Title: Type III pantothenate kinase (coaX) in Bacillus subtilis

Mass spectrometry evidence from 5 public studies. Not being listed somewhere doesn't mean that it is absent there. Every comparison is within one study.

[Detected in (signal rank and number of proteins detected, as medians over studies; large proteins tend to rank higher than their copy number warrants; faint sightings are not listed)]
- cultured cells — rank 920 of 1800 (4 studies, 740 to 1200)
- pellicle biofilm — rank 1400 of 2500 (1 study)

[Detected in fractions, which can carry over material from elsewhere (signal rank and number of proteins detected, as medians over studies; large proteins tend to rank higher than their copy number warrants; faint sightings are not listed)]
- cultured cells, soluble fraction — rank 390 of 1700 (1 study)

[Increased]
- ymcA deletion vs wild type, late exponential phase [Bacillus subtilis 168 cells grown in LB]: 1.6x (n=4)

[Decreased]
- 3% ethanol (60 min) vs untreated [Bacillus subtilis PY79 wild-type cells]: 1.5x (n=3)
- 3% ethanol (60 min) vs untreated, in stressosome deletion strain [Bacillus subtilis PY79 cells with clean deletion of rsbRA-rsbS and all other stressosome components]: 1.5x (n=3)
- 3% ethanol (60 min) vs untreated, in rsbRA/rsbS stop-codon strain [Bacillus subtilis PY79 cells with stop codons in rsbRA and rsbS and deletion of other stressosome components]: 2x (n=3)
- transition phase vs late exponential phase, ymcA deletion [Bacillus subtilis 168 cells grown in LB]: 2.1x (n=4)
- transition phase vs late exponential phase, (p)ppGpp0 mutant [Bacillus subtilis 168 cells grown in LB]: 1.5x (n=4)
- 20 h vs 8 h of biofilm growth [pellicle biofilm of Bacillus subtilis NCIB 3610]: 3.6x (n=3)
- 32 h vs 8 h of biofilm growth [pellicle biofilm of Bacillus subtilis NCIB 3610]: 4.1x (n=3)